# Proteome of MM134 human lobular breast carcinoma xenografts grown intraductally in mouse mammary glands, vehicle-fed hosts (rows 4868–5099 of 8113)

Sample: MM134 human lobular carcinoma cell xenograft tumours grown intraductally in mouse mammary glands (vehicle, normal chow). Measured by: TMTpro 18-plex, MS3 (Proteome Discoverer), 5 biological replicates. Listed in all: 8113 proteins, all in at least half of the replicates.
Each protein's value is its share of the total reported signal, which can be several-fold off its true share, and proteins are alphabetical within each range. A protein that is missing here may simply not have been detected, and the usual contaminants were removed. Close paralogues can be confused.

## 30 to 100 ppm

| symbol | protein name | organism |
| --- | --- | --- |
| ABCB1 | ATP-dependent translocase ABCB1 | Homo sapiens |
| ABI3BP | Target of Nesh-SH3 | Homo sapiens |
| Acin1 | Apoptotic chromatin condensation inducer in the nucleus | Mus musculus |
| ACSL1 | Long-chain-fatty-acid--CoA ligase 1 | Homo sapiens |
| Acss2 | Acetyl-coenzyme A synthetase, cytoplasmic | Mus musculus |
| ACTR1A | Alpha-centractin | Homo sapiens |
| ADD1 | Alpha-adducin | Homo sapiens |
| AGAP1 | Arf-GAP with GTPase, ANK repeat and PH domain-containing protein 1 | Homo sapiens |
| AGR3 | Anterior gradient protein 3 | Homo sapiens |
| Aimp1 | Aminoacyl tRNA synthase complex-interacting multifunctional protein 1 | Mus musculus |
| AMDHD1 | Probable imidazolonepropionase | Homo sapiens |
| ANAPC4 | Anaphase-promoting complex subunit 4 | Homo sapiens |
| ANKFY1 | Rabankyrin-5 | Homo sapiens |
| Apcs | Serum amyloid P-component | Mus musculus |
| APP | Amyloid-beta precursor protein | Homo sapiens |
| ARFRP1 | ADP-ribosylation factor-related protein 1 | Homo sapiens |
| Arhgef6 | Rho guanine nucleotide exchange factor 6 | Mus musculus |
| Arpc3 | Actin-related protein 2/3 complex subunit 3 | Mus musculus |
| Arrb2 | Beta-arrestin-2 | Mus musculus |
| AS3MT | Arsenite methyltransferase | Homo sapiens |
| ASAP3 | Arf-GAP with SH3 domain, ANK repeat and PH domain-containing protein 3 | Homo sapiens |
| ATG5 | Autophagy protein 5 | Homo sapiens |
| ATXN2 | Ataxin-2 | Homo sapiens |
| Babam2 | BRISC and BRCA1-A complex member 2 | Mus musculus |
| Bag3 | BAG family molecular chaperone regulator 3 | Mus musculus |
| Bax | Apoptosis regulator BAX | Mus musculus |
| BBX | HMG box transcription factor BBX | Homo sapiens |
| BCKDHA | 2-oxoisovalerate dehydrogenase subunit alpha, mitochondrial | Homo sapiens |
| Bcl2l13 | Bcl-2-like protein 13 | Mus musculus |
| C1qb | Complement C1q subcomponent subunit B | Mus musculus |
| C7orf25 | UPF0415 protein C7orf25 | Homo sapiens |
| CAAP1 | Caspase activity and apoptosis inhibitor 1 | Homo sapiens |
| CASKIN2 | Caskin-2 | Homo sapiens |
| Casp6 | Caspase-6 | Mus musculus |
| Cbfb | Core-binding factor subunit beta | Mus musculus |
| CCDC102A | Coiled-coil domain-containing protein 102A | Homo sapiens |
| CCDC32 | Coiled-coil domain-containing protein 32 | Homo sapiens |
| CCNT1 | Cyclin-T1 | Homo sapiens |
| CD74 | HLA class II histocompatibility antigen gamma chain | Homo sapiens |
| Cdkn1b | Cyclin-dependent kinase inhibitor 1B | Mus musculus |
| CLIC3 | Chloride intracellular channel protein 3 | Homo sapiens |
| CNNM4 | Metal transporter CNNM4 | Homo sapiens |
| CNOT11 | CCR4-NOT transcription complex subunit 11 | Homo sapiens |
| COG5 | Conserved oligomeric Golgi complex subunit 5 | Homo sapiens |
| COMMD8 | COMM domain-containing protein 8 | Homo sapiens |
| Coro1b | Coronin-1B | Mus musculus |
| CORO7 | Coronin-7 | Homo sapiens |
| CPEB4 | Cytoplasmic polyadenylation element-binding protein 4 | Homo sapiens |
| CRYL1 | Lambda-crystallin homolog | Homo sapiens |
| CTBP1 | C-terminal-binding protein 1 | Homo sapiens |
| CTBS | Di-N-acetylchitobiase | Homo sapiens |
| Ctnnd1 | Catenin delta-1 | Mus musculus |
| CWC22 | Pre-mRNA-splicing factor CWC22 homolog | Homo sapiens |
| Dek | Protein DEK | Mus musculus |
| DHFR | Dihydrofolate reductase | Homo sapiens |
| DNAJA3 | DnaJ homolog subfamily A member 3, mitochondrial | Homo sapiens |
| DNAJC11 | DnaJ homolog subfamily C member 11 | Homo sapiens |
| DNASE2 | Deoxyribonuclease-2-alpha | Homo sapiens |
| DUSP12 | Dual specificity protein phosphatase 12 | Homo sapiens |
| DYNC2H1 | Cytoplasmic dynein 2 heavy chain 1 | Homo sapiens |
| EDEM3 | ER degradation-enhancing alpha-mannosidase-like protein 3 | Homo sapiens |
| EGLN1 | Egl nine homolog 1 | Homo sapiens |
| EIF3I | Eukaryotic translation initiation factor 3 subunit I | Homo sapiens |
| ELAC2 | Zinc phosphodiesterase ELAC protein 2 | Homo sapiens |
| EMC10 | ER membrane protein complex subunit 10 | Homo sapiens |
| EVA1B | Protein eva-1 homolog B | Homo sapiens |
| Evl | Ena/VASP-like protein | Mus musculus |
| EXOC6 | Exocyst complex component 6 | Homo sapiens |
| Faim | Fas apoptotic inhibitory molecule 1 | Mus musculus |
| FAM120B | Constitutive coactivator of peroxisome proliferator-activated receptor gamma | Homo sapiens |
| FAM169A | Soluble lamin-associated protein of 75 kDa | Homo sapiens |
| FAM241A | Uncharacterized protein FAM241A | Homo sapiens |
| FAM98C | Protein FAM98C | Homo sapiens |
| G3bp1 | Ras GTPase-activating protein-binding protein 1 | Mus musculus |
| GABPB1 | GA-binding protein subunit beta-1 | Homo sapiens |
| GALK2 | N-acetylgalactosamine kinase | Homo sapiens |
| GALNT3 | Polypeptide N-acetylgalactosaminyltransferase 3 | Homo sapiens |
| GCLM | Glutamate--cysteine ligase regulatory subunit | Homo sapiens |
| Ggct | Gamma-glutamylcyclotransferase | Mus musculus |
| GLCE | D-glucuronyl C5-epimerase | Homo sapiens |
| GLUL | Glutamine synthetase | Homo sapiens |
| Golm2 | Protein GOLM2 | Mus musculus |
| Grhpr | Glyoxylate reductase/hydroxypyruvate reductase | Mus musculus |
| Grn | Progranulin | Mus musculus |
| Gsta4 | Glutathione S-transferase A4 | Mus musculus |
| Gstt2 | Glutathione S-transferase theta-2 | Mus musculus |
| Guk1 | Guanylate kinase | Mus musculus |
| HACD2 | Very-long-chain (3R)-3-hydroxyacyl-CoA dehydratase 2 | Homo sapiens |
| HECTD4 | Probable E3 ubiquitin-protein ligase HECTD4 | Homo sapiens |
| Hmgcl | Hydroxymethylglutaryl-CoA lyase, mitochondrial | Mus musculus |
| Hnrnpll | Heterogeneous nuclear ribonucleoprotein L-like | Mus musculus |
| HPS6 | BLOC-2 complex member HPS6 | Homo sapiens |
| IDUA | Alpha-L-iduronidase | Homo sapiens |
| IKBKG | NF-kappa-B essential modulator | Homo sapiens |
| IMPACT | Protein IMPACT | Homo sapiens |
| Impdh2 | Inosine-5'-monophosphate dehydrogenase 2 | Mus musculus |
| INTS12 | Integrator complex subunit 12 | Homo sapiens |
| IRF9 | Interferon regulatory factor 9 | Homo sapiens |
| Isoc2a | Isochorismatase domain-containing protein 2A | Mus musculus |
| Itgb3 | Integrin beta-3 | Mus musculus |
| Jagn1 | Protein jagunal homolog 1 | Mus musculus |
| KDSR | 3-ketodihydrosphingosine reductase | Homo sapiens |
| KIAA1191 | Putative monooxygenase p33MONOX | Homo sapiens |
| KIF27 | Kinesin-like protein KIF27 | Homo sapiens |
| Lama5 | Laminin subunit alpha-5 | Mus musculus |
| Ldhd | Probable D-lactate dehydrogenase, mitochondrial | Mus musculus |
| LDLR | Low-density lipoprotein receptor | Homo sapiens |
| Lrpprc | Leucine-rich PPR motif-containing protein, mitochondrial | Mus musculus |
| Lrrc20 | Leucine-rich repeat-containing protein 20 | Mus musculus |
| LSM7 | U6 snRNA-associated Sm-like protein LSm7 | Homo sapiens |
| LYPLAL1 | Lysophospholipase-like protein 1 | Homo sapiens |
| Maco1 | Macoilin | Mus musculus |
| Maea | E3 ubiquitin-protein transferase MAEA | Mus musculus |
| Mapk3 | Mitogen-activated protein kinase 3 | Mus musculus |
| MEGF9 | Multiple epidermal growth factor-like domains protein 9 | Homo sapiens |
| Mlkl | Mixed lineage kinase domain-like protein | Mus musculus |
| Mrc2 | C-type mannose receptor 2 | Mus musculus |
| MRPL27 | Large ribosomal subunit protein bL27m | Homo sapiens |
| MSN | Moesin | Homo sapiens |
| Mug2 | Murinoglobulin-2 | Mus musculus |
| Mydgf | Myeloid-derived growth factor | Mus musculus |
| Myg1 | MYG1 exonuclease | Mus musculus |
| MYO19 | Unconventional myosin-XIX | Homo sapiens |
| NAAA | N-acylethanolamine-hydrolyzing acid amidase | Homo sapiens |
| NCSTN | Nicastrin | Homo sapiens |
| NDUFA10 | NADH dehydrogenase [ubiquinone] 1 alpha subcomplex subunit 10, mitochondrial | Homo sapiens |
| Ndufa9 | NADH dehydrogenase [ubiquinone] 1 alpha subcomplex subunit 9, mitochondrial | Mus musculus |
| NDUFB3 | NADH dehydrogenase [ubiquinone] 1 beta subcomplex subunit 3 | Homo sapiens |
| NEDD4 | E3 ubiquitin-protein ligase NEDD4 | Homo sapiens |
| Nherf1 | Na(+)/H(+) exchange regulatory cofactor NHE-RF1 | Mus musculus |
| Nipsnap3b | Protein NipSnap homolog 3B | Mus musculus |
| NOP14 | Nucleolar protein 14 | Homo sapiens |
| P4HTM | Transmembrane prolyl 4-hydroxylase | Homo sapiens |
| PACSIN1 | Protein kinase C and casein kinase substrate in neurons protein 1 | Homo sapiens |
| Pacsin2 | Protein kinase C and casein kinase substrate in neurons protein 2 | Mus musculus |
| PAK1IP1 | p21-activated protein kinase-interacting protein 1 | Homo sapiens |
| PFKFB4 | 6-phosphofructo-2-kinase/fructose-2,6-bisphosphatase 4 | Homo sapiens |
| PGGT1B | Geranylgeranyl transferase type-1 subunit beta | Homo sapiens |
| PIP4P1 | Type 1 phosphatidylinositol 4,5-bisphosphate 4-phosphatase | Homo sapiens |
| Pitpnb | Phosphatidylinositol transfer protein beta isoform | Mus musculus |
| Plaat3 | Phospholipase A and acyltransferase 3 | Mus musculus |
| Plxnb2 | Plexin-B2 | Mus musculus |
| PPP1R12A | Protein phosphatase 1 regulatory subunit 12A | Homo sapiens |
| Ppp1r2 | Protein phosphatase inhibitor 2 | Mus musculus |
| Ppp1r9b | Neurabin-2 | Mus musculus |
| PRAF2 | PRA1 family protein 2 | Homo sapiens |
| PRMT6 | Protein arginine N-methyltransferase 6 | Homo sapiens |
| Psma6 | Proteasome subunit alpha type-6 | Mus musculus |
| PTBP3 | Polypyrimidine tract-binding protein 3 | Homo sapiens |
| Ptgr3 | Prostaglandin reductase-3 | Mus musculus |
| Qars1 | Glutamine--tRNA ligase | Mus musculus |
| QSOX1 | Sulfhydryl oxidase 1 | Homo sapiens |
| RAB19 | Ras-related protein Rab-19 | Homo sapiens |
| RAB3A | Ras-related protein Rab-3A | Homo sapiens |
| RAD1 | Cell cycle checkpoint protein RAD1 | Homo sapiens |
| Rbm3 | RNA-binding protein 3 | Mus musculus |
| Reep5 | Receptor expression-enhancing protein 5 | Mus musculus |
| REXO2 | Oligoribonuclease, mitochondrial | Homo sapiens |
| RFC3 | Replication factor C subunit 3 | Homo sapiens |
| RGS3 | Regulator of G-protein signaling 3 | Homo sapiens |
| RIOK1 | Serine/threonine-protein kinase RIO1 | Homo sapiens |
| RNF169 | E3 ubiquitin-protein ligase RNF169 | Homo sapiens |
| Rpl13 | Large ribosomal subunit protein eL13 | Mus musculus |
| RPL14 | Large ribosomal subunit protein eL14 | Homo sapiens |
| RPL18A | Large ribosomal subunit protein eL20 | Homo sapiens |
| RPS6KB1 | Ribosomal protein S6 kinase beta-1 | Homo sapiens |
| RRAS | Ras-related protein R-Ras | Homo sapiens |
| Rtn2 | Reticulon-2 | Mus musculus |
| S100P | Protein S100-P | Homo sapiens |
| SCFD1 | Sec1 family domain-containing protein 1 | Homo sapiens |
| SCYL1 | N-terminal kinase-like protein | Homo sapiens |
| SEC61B | Protein transport protein Sec61 subunit beta | Homo sapiens |
| SELENOF | Selenoprotein F | Homo sapiens |
| Septin11 | Septin-11 | Mus musculus |
| Septin2 | Septin-2 | Mus musculus |
| SETD2 | Histone-lysine N-methyltransferase SETD2 | Homo sapiens |
| SLC16A3 | Monocarboxylate transporter 4 | Homo sapiens |
| SLC39A11 | Zinc transporter ZIP11 | Homo sapiens |
| SLX9 | Ribosome biogenesis protein SLX9 homolog | Homo sapiens |
| SNAP25 | Synaptosomal-associated protein 25 | Homo sapiens |
| SNAPC2 | snRNA-activating protein complex subunit 2 | Homo sapiens |
| Snrnp27 | U4/U6.U5 small nuclear ribonucleoprotein 27 kDa protein | Mus musculus |
| SNRNP40 | U5 small nuclear ribonucleoprotein 40 kDa protein | Homo sapiens |
| Snx18 | Sorting nexin-18 | Mus musculus |
| SNX30 | Sorting nexin-30 | Homo sapiens |
| SPC25 | Kinetochore protein Spc25 | Homo sapiens |
| Spp1 | Osteopontin | Mus musculus |
| STEAP2 | Metalloreductase STEAP2 | Homo sapiens |
| STK4 | Serine/threonine-protein kinase 4 | Homo sapiens |
| SURF1 | Surfeit locus protein 1 | Homo sapiens |
| Svil | Supervillin | Mus musculus |
| TAF9 | Transcription initiation factor TFIID subunit 9 | Homo sapiens |
| TANK | TRAF family member-associated NF-kappa-B activator | Homo sapiens |
| TBC1D22A | TBC1 domain family member 22A | Homo sapiens |
| Tbc1d4 | TBC1 domain family member 4 | Mus musculus |
| TBL3 | Transducin beta-like protein 3 | Homo sapiens |
| Tfam | Transcription factor A, mitochondrial | Mus musculus |
| THOC7 | THO complex subunit 7 | Homo sapiens |
| TIGAR | Fructose-2,6-bisphosphatase TIGAR | Homo sapiens |
| Timm13 | Mitochondrial import inner membrane translocase subunit Tim13 | Mus musculus |
| TLN2 | Talin-2 | Homo sapiens |
| TM9SF2 | Transmembrane 9 superfamily member 2 | Homo sapiens |
| TMEM201 | Transmembrane protein 201 | Homo sapiens |
| TMEM30B | Cell cycle control protein 50B | Homo sapiens |
| TMEM33 | Transmembrane protein 33 | Homo sapiens |
| TMUB1 | Transmembrane and ubiquitin-like domain-containing protein 1 | Homo sapiens |
| Tns2 | Tensin-2 | Mus musculus |
| Trappc12 | Trafficking protein particle complex subunit 12 | Mus musculus |
| TRIM2 | Tripartite motif-containing protein 2 | Homo sapiens |
| Trip10 | Cdc42-interacting protein 4 | Mus musculus |
| TRMT61A | tRNA (adenine(58)-N(1))-methyltransferase catalytic subunit TRMT61A | Homo sapiens |
| TSC1 | Hamartin | Homo sapiens |
| TUT7 | Terminal uridylyltransferase 7 | Homo sapiens |
| Uap1 | UDP-N-acetylhexosamine pyrophosphorylase | Mus musculus |
| UBAP2 | Ubiquitin-associated protein 2 | Homo sapiens |
| Ubp1 | Upstream-binding protein 1 | Mus musculus |
| UBTD2 | Ubiquitin domain-containing protein 2 | Homo sapiens |
| UHRF2 | E3 ubiquitin-protein ligase UHRF2 | Homo sapiens |
| Uqcrfs1 | Cytochrome b-c1 complex subunit Rieske, mitochondrial | Mus musculus |
| VASN | Vasorin | Homo sapiens |
| Vcam1 | Vascular cell adhesion protein 1 | Mus musculus |
| VIPAS39 | Spermatogenesis-defective protein 39 homolog | Homo sapiens |
| VPS35L | VPS35 endosomal protein-sorting factor-like | Homo sapiens |
| VPS51 | Vacuolar protein sorting-associated protein 51 homolog | Homo sapiens |
| VPS72 | Vacuolar protein sorting-associated protein 72 homolog | Homo sapiens |
| WIPI2 | WD repeat domain phosphoinositide-interacting protein 2 | Homo sapiens |
| WRNIP1 | ATPase WRNIP1 | Homo sapiens |
| YARS2 | Tyrosine--tRNA ligase, mitochondrial | Homo sapiens |
| Ybx3 | Y-box-binding protein 3 | Mus musculus |
| YIPF1 | Protein YIPF1 | Homo sapiens |
| ZKSCAN1 | Zinc finger protein with KRAB and SCAN domains 1 | Homo sapiens |
| ZNF598 | E3 ubiquitin-protein ligase ZNF598 | Homo sapiens |